# Stool fatty acids and bile acids in human vegans versus controlled omnivore diet

Long-term vegans continued their own diet as outpatients, while omnivores were fed a controlled omnivore diet in an inpatient unit. Both groups received oral vancomycin and neomycin and a polyethylene glycol bowel purge midway to deplete the gut microbiota, and stool from across the study is pooled per person. Fatty acids and bile acids were measured by C18 reversed-phase LC-MS in negative ion mode.

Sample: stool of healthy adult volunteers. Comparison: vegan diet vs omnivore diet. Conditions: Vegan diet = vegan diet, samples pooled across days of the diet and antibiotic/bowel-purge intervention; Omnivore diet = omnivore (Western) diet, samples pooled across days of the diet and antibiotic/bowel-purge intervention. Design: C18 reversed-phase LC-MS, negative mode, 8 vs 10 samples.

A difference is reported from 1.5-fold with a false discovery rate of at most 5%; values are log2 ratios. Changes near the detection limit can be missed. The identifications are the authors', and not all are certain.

Of 92 compounds compared, 13 were higher and 15 lower in “Vegan diet” than in “Omnivore diet”.

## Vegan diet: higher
Metabolite	Log2 fold change	Replicates agreeing
20-Hydroxyecdysone	+4.2	8/8
5,6-DiHETE	+2.6	8/8
13-HODE	+1.9	8/8
Hydrocinnamic acid	+1.7	8/8
Lauric acid	+1.2	7/8
Porphobilinogen	+1.2	8/8
Azelaic acid	+1.1	8/8
alpha-Linolenic acid	+1.1	8/8
Sebacic acid	+1.0	8/8
9,10-DiHOME	+1.0	8/8
N-Acetyltyrosine	+0.8	8/8
Linoleic acid	+0.7	8/8
Oleic acid	+0.6	7/8

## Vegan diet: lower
Compound	Log2 fold change	Replicates agreeing
Adrenic acid	-2.8	8/8
Cinnamoylglycine	-2.6	6/6
Phytanic acid	-2.5	8/8
Docosapentaenoic acid	-2.3	8/8
Eicosatrienoic acid	-1.5	8/8
DHA	-1.4	8/8
Arachidonic acid	-1.2	8/8
5-Dodecenoic acid	-1.2	7/8
17-Methyloctadecanoic acid	-1.1	7/8
Nonadecanoic acid	-1.0	8/8
Glycolithocholic acid	-1.0	8/8
EPA	-0.8	8/8
Margaric acid	-0.8	8/8
Pentadecanoic acid	-0.7	8/8
FA 20:2	-0.6	7/8

Animal-derived lipids such as phytanic acid (from ruminant fat), arachidonic, adrenic, docosapentaenoic and docosahexaenoic acids are lower in vegans, while the plant ecdysteroid 20-hydroxyecdysone and plant fatty acids like alpha-linolenic and linoleic acid are higher. The vegans were self-selected and ate at home, so habitual diet and living setting differ along with diet type.